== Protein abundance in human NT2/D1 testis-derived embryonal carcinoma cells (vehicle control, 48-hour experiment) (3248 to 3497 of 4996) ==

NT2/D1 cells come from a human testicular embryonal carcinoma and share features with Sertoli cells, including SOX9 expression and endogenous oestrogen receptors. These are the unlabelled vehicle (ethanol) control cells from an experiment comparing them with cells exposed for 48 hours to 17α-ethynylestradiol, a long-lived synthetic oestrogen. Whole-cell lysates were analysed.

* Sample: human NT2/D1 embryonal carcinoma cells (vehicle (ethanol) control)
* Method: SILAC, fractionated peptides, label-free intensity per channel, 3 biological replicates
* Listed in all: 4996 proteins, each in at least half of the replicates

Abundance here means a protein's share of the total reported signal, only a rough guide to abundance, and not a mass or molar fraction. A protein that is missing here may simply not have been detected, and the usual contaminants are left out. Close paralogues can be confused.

* GABARAPL2 [P60520]; 9.7 ppm
* ISY1 [Q9ULR0]; 9.7 ppm
* C1GALT1 [Q9NS00]; 9.7 ppm
* MED20 [Q9H944]; 9.7 ppm
* CLIP2 [Q9UDT6]; 9.7 ppm
* ARL8B [Q9NVJ2]; 9.7 ppm
* FBXO21 [O94952]; 9.7 ppm
* HSD17B7 [P56937]; 9.7 ppm
* UFL1 [O94874]; 9.7 ppm
* GPC1 [P35052]; 9.7 ppm
* RPF1 [Q9H9Y2]; 9.7 ppm
* POLB [P06746]; 9.7 ppm
* CDK9 [P50750]; 9.7 ppm
* SFRP2 [Q96HF1]; 9.6 ppm, found in 2 of 3
* PASK [Q96RG2]; 9.6 ppm
* HEXA [P06865]; 9.6 ppm
* EGFR [P00533]; 9.6 ppm, found in 2 of 3
* GRK2 [P25098]; 9.6 ppm
* CDCA2 [Q69YH5]; 9.6 ppm
* EMC3 [Q9P0I2]; 9.6 ppm
* HIKESHI [Q53FT3]; 9.5 ppm
* DYRK1A [Q13627]; 9.5 ppm
* PRRC2B [Q5JSZ5]; 9.5 ppm
* ALG1 [Q9BT22]; 9.5 ppm, found in 2 of 3
* TTI2 [Q6NXR4]; 9.5 ppm
* C1orf52 [Q8N6N3]; 9.5 ppm
* TAF10 [Q12962]; 9.5 ppm
* PBK [Q96KB5]; 9.5 ppm
* SEMA4C [Q9C0C4]; 9.5 ppm
* HIP1R [O75146]; 9.5 ppm
* NOTCH3 [Q9UM47]; 9.5 ppm
* SH3BP1/BARGIN [Q9Y3L3]; 9.5 ppm
* HYPK [Q9NX55]; 9.4 ppm
* TBK1 [Q9UHD2]; 9.4 ppm
* BUD23 [O43709]; 9.4 ppm
* EIF4EBP1 [Q13541]; 9.4 ppm
* TIMM17B [O60830]; 9.4 ppm
* PHC1 [P78364]; 9.4 ppm
* ERMP1 [Q7Z2K6]; 9.4 ppm
* VIPAS39 [Q9H9C1]; 9.4 ppm
* CHD8 [Q9HCK8]; 9.3 ppm
* ADGRG2 [Q8IZP9]; 9.3 ppm
* LRRC41 [Q15345]; 9.3 ppm
* RDM1 [Q8NG50]; 9.3 ppm
* DENND5A/DENND5B [Q6IQ26]; 9.3 ppm
* CD55 [P08174]; 9.3 ppm
* SORL1 [Q92673]; 9.3 ppm
* ZNF143 [P52747]; 9.3 ppm
* PIK3R4 [Q99570]; 9.2 ppm
* KDELR2 [P33947]; 9.2 ppm
* SRPK2 [P78362]; 9.2 ppm
* CTDP1 [Q9Y5B0]; 9.2 ppm
* PTGR2 [Q8N8N7]; 9.2 ppm
* C2CD6 [Q53TS8]; 9.2 ppm
* MFN2 [O95140]; 9.2 ppm
* ZC3H7A [Q8IWR0]; 9.2 ppm
* KHDC4 [Q7Z7F0]; 9.2 ppm
* LYPLAL1 [Q5VWZ2]; 9.1 ppm
* CRBN [Q96SW2]; 9.1 ppm
* IGSF3 [O75054]; 9.1 ppm
* SOX2 [P48431]; 9.1 ppm
* TOMM5 [Q8N4H5]; 9.1 ppm
* DUSP3 [P51452]; 9.1 ppm
* VMA21 [Q3ZAQ7]; 9.1 ppm
* ZNF655 [Q8N720]; 9.1 ppm
* ZNF300/AIPL1/PIGQ [Q96RE9]; 9.1 ppm
* CXXC1 [Q9P0U4]; 9 ppm
* MMTAG2 [Q9BU76]; 9 ppm
* GSTZ1/KLK8/CBLN4 [O43708]; 9 ppm
* CCDC134 [Q9H6E4]; 9 ppm
* MASTL [Q96GX5]; 9 ppm
* RUFY1 [Q96T51]; 9 ppm
* ROCK1 [Q13464]; 9 ppm
* SNAPIN [O95295]; 9 ppm
* NDUFAF2 [Q8N183]; 9 ppm
* MPHOSPH6 [Q99547]; 8.9 ppm
* F8A1 [P23610]; 8.9 ppm
* CCL2 [P13500]; 8.9 ppm
* LST1 [O00453]; 8.9 ppm
* YTHDC1 [Q96MU7]; 8.9 ppm
* MAGT1 [Q9H0U3]; 8.9 ppm
* TTK [P33981]; 8.9 ppm
* ATP2B4 [P23634]; 8.8 ppm
* THOC5 [Q13769]; 8.8 ppm
* HERC4 [Q5GLZ8]; 8.8 ppm
* RNF138 [Q8WVD3]; 8.8 ppm
* GRK3 [P35626]; 8.8 ppm
* LAMB4 [A4D0S4]; 8.8 ppm
* MCM3AP [O60318]; 8.8 ppm
* RPIA [P49247]; 8.8 ppm
* PHAX [Q9H814]; 8.8 ppm
* SEC24B [O95487]; 8.8 ppm
* MAP2 [P11137]; 8.7 ppm
* PDCD4 [Q53EL6]; 8.7 ppm
* SHOC2 [Q9UQ13]; 8.7 ppm
* CFAP69/CASP12 [A5D8W1]; 8.7 ppm
* CUSTOS [Q96C57]; 8.7 ppm
* POLR2G [P62487]; 8.7 ppm
* NENF [Q9UMX5]; 8.7 ppm
* POLE4 [Q9NR33]; 8.7 ppm
* MYADM [Q96S97]; 8.7 ppm
* PIMREG [Q9BSJ6]; 8.7 ppm
* MSH3 [P20585]; 8.7 ppm
* CHAF1A [Q13111]; 8.7 ppm
* TRIP11 [Q15643]; 8.7 ppm
* ARHGEF10 [O15013]; 8.6 ppm
* LGMN [Q99538]; 8.6 ppm
* SLC44A1 [Q8WWI5]; 8.6 ppm
* AK6 [Q9Y3D8]; 8.5 ppm
* BET1 [O15155]; 8.5 ppm
* NR2F6 [P10588]; 8.5 ppm
* KIF20B [Q96Q89]; 8.5 ppm
* SPECC1L [Q69YQ0]; 8.5 ppm
* HMMR [O75330]; 8.5 ppm
* SAMD1 [Q6SPF0]; 8.5 ppm
* GEMIN8 [Q9NWZ8]; 8.5 ppm
* WRAP53 [Q9BUR4]; 8.5 ppm
* IRGQ [Q8WZA9]; 8.5 ppm
* SLC25A12 [O75746]; 8.4 ppm
* STX18 [Q9P2W9]; 8.4 ppm
* LRBA [P50851]; 8.4 ppm
* PAGR1 [Q9BTK6]; 8.3 ppm
* USP22/USP27X [Q9UPT9]; 8.3 ppm
* ARHGEF18 [Q6ZSZ5]; 8.3 ppm
* RNF7 [Q9UBF6]; 8.3 ppm
* NUDT3 [O95989]; 8.3 ppm
* SDF2L1 [Q9HCN8]; 8.3 ppm
* GYG1 [P46976]; 8.3 ppm
* CDCA3 [Q99618]; 8.3 ppm
* MGME1 [Q9BQP7]; 8.3 ppm
* HOMEZ [Q8IX15]; 8.3 ppm
* STX6 [O43752]; 8.3 ppm
* TIMM10 [P62072]; 8.3 ppm
* PLPP2 [O43688]; 8.2 ppm
* NUDT2 [P50583]; 8.2 ppm
* CD59 [P13987]; 8.2 ppm
* ZGPAT [Q8N5A5]; 8.2 ppm
* PRPF39 [Q86UA1]; 8.2 ppm
* LCLAT1 [Q6UWP7]; 8.2 ppm
* JUND [P17535]; 8.1 ppm
* RPP30 [P78346]; 8.1 ppm
* PIAS1 [O75925]; 8.1 ppm
* CAAP1 [Q9H8G2]; 8.1 ppm
* XXYLT1 [Q8NBI6]; 8.1 ppm
* RNF220 [Q5VTB9]; 8.1 ppm
* Mgu [P10746]; 8.1 ppm
* GRK6/GRK5 [P43250]; 8.1 ppm
* DTNA/MIEF1 [Q9Y4J8]; 8.1 ppm
* SV2A [Q7L0J3]; 8 ppm
* EP400 [Q96L91]; 8 ppm
* CEP63 [Q96MT8]; 8 ppm
* ZYG11B [Q9C0D3]; 8 ppm
* HMGN5 [P82970]; 7.9 ppm
* HS2ST1 [Q7LGA3]; 7.9 ppm
* CENPH [Q9H3R5]; 7.9 ppm
* RASAL2 [Q9UJF2]; 7.9 ppm
* DCTN3 [O75935]; 7.9 ppm
* RNASEH2C [Q8TDP1]; 7.9 ppm
* PITPNM2 [Q9BZ72]; 7.9 ppm
* CHAC2 [Q8WUX2]; 7.9 ppm
* PAPSS2 [O95340]; 7.9 ppm
* USP34 [Q70CQ2]; 7.8 ppm
* CKS2 [P33552]; 7.8 ppm
* PPP6R1 [Q9UPN7]; 7.8 ppm
* SLC4A7 [Q9Y6M7]; 7.8 ppm
* NUDT16L1 [Q9BRJ7]; 7.8 ppm, found in 2 of 3
* FAM234A [Q9H0X4]; 7.8 ppm
* RUBCNL [Q9H714]; 7.8 ppm
* KDM4A [O75164]; 7.8 ppm
* RDH14 [Q9HBH5]; 7.8 ppm
* BAG3 [O95817]; 7.8 ppm
* UTRN [P46939]; 7.8 ppm
* MYO1E [Q12965]; 7.8 ppm
* EXOC7 [Q9UPT5]; 7.7 ppm
* HDHD3 [Q9BSH5]; 7.7 ppm
* CAMSAP1 [Q5T5Y3]; 7.7 ppm
* RIOX1 [Q9H6W3]; 7.7 ppm
* SMC5 [Q8IY18]; 7.7 ppm
* MACF1 [O94854]; 7.7 ppm
* MIER1 [Q8N108]; 7.7 ppm
* EMC4 [Q5J8M3]; 7.7 ppm
* PUDP [Q08623]; 7.7 ppm
* EHD3 [Q9NZN3]; 7.7 ppm
* CLDN10 [P78369]; 7.6 ppm
* ANAPC2 [Q9UJX6]; 7.6 ppm
* SDC4 [P31431]; 7.6 ppm
* KAT7 [O95251]; 7.6 ppm
* EPHA1 [P21709]; 7.6 ppm
* ARMC10 [Q8N2F6]; 7.6 ppm
* POLR1E [Q9GZS1]; 7.6 ppm
* ORC6 [Q9Y5N6]; 7.6 ppm
* RNASEH1 [O60930]; 7.6 ppm
* CWF19L1 [Q69YN2]; 7.6 ppm
* BAZ1A [Q9NRL2]; 7.6 ppm
* TMEM126A [Q9H061]; 7.6 ppm
* C3orf38 [Q5JPI3]; 7.6 ppm
* CDK12 [Q9NYV4]; 7.5 ppm
* OSTF1 [Q92882]; 7.5 ppm
* RELCH [Q9P260]; 7.5 ppm
* PKN1 [Q16512]; 7.5 ppm
* PARG [Q86W56]; 7.5 ppm
* EXOC1 [Q9NV70]; 7.5 ppm
* SLC35A4 [L0R6Q1]; 7.5 ppm
* ORC5 [O43913]; 7.5 ppm
* TAF9 [Q16594]; 7.5 ppm
* SRCAP [Q6ZRS2]; 7.5 ppm
* ASF1A [Q9Y294]; 7.5 ppm
* MEAK7 [Q6P9B6]; 7.5 ppm
* AKAP17A [Q02040]; 7.4 ppm
* DDX31 [Q9H8H2]; 7.4 ppm
* CTCF [P49711]; 7.4 ppm
* RAB9A [P51151]; 7.4 ppm
* RABL3 [Q5HYI8]; 7.4 ppm
* CASP2 [P42575]; 7.4 ppm
* TMEM165 [Q9HC07]; 7.4 ppm
* RFX1 [P22670]; 7.4 ppm
* LBH [Q53QV2]; 7.4 ppm
* VPS72 [Q15906]; 7.4 ppm
* HSDL1 [Q3SXM5]; 7.4 ppm
* COPS7A [Q9UBW8]; 7.4 ppm
* PKN2 [Q16513]; 7.4 ppm
* KTI12 [Q96EK9]; 7.4 ppm
* INTS4 [Q96HW7]; 7.4 ppm
* ZNF330 [Q9Y3S2]; 7.3 ppm
* RBM47 [A0AV96]; 7.3 ppm
* GNAO1 [P09471]; 7.3 ppm
* OR2G2 [Q8NGZ5]; 7.3 ppm
* YBEY [P58557]; 7.3 ppm
* UBAP1 [Q9NZ09]; 7.3 ppm
* DPH6 [Q7L8W6]; 7.3 ppm
* RRAGC [Q9HB90]; 7.3 ppm
* TIMP1 [P01033]; 7.3 ppm
* DCP1A [Q9NPI6]; 7.3 ppm
* GOLGA3 [Q08378]; 7.3 ppm
* MZT2A/MZT2B [Q6P582]; 7.3 ppm
* PRKAG1 [P54619]; 7.3 ppm
* ARHGEF16 [Q5VV41]; 7.3 ppm
* SUN2 [Q9UH99]; 7.2 ppm
* ERI3 [O43414]; 7.2 ppm
* GON7 [Q9BXV9]; 7.2 ppm
* CDCA8 [Q53HL2]; 7.2 ppm
* PAXX [Q9BUH6]; 7.2 ppm, found in 2 of 3
* AKAP13 [Q12802]; 7.2 ppm
* NISCH [Q9Y2I1]; 7.2 ppm
* CIAO2A [Q9H5X1]; 7.2 ppm
* HEATR3 [Q7Z4Q2]; 7.2 ppm
* PLBD2 [Q8NHP8]; 7.2 ppm
* GLRX [P35754]; 7.2 ppm
* GIGYF1 [O75420]; 7.2 ppm
* MEPCE [Q7L2J0]; 7.2 ppm